Canis lupus ARPC2, Arp2/3 complex 34 kDa subunit

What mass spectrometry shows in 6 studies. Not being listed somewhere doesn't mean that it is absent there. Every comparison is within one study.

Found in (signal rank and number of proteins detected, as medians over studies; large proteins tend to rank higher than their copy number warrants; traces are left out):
mammary tumor [#130 of 2000 (1 study)]
endothelial colony-forming cells [#380 of 7200 (1 study)]
MDCK cells (Canis lupus familiaris with Influenza A virus) [#590 of 1300 (1 study)]
SI-6 cells (Canis lupus familiaris with Influenza A virus) [#640 of 1300 (1 study)]

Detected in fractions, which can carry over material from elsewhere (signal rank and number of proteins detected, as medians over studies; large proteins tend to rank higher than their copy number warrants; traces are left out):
distal colon, mucus [#310 of 3600 (1 study)]
proximal colon, mucus [#320 of 3200 (1 study)]
ileum, mucus [#340 of 3100 (1 study)]
duodenum, mucus [#350 of 3300 (1 study)]
jejunum, mucus [#380 of 3500 (1 study)]
cecum, mucus [#350 of 2700 (1 study)]
MDCK cells, extracellular vesicles [#160 of 570 (1 study)]
adipose-derived mesenchymal stem cells, culture medium [#190 of 770 (1 study)]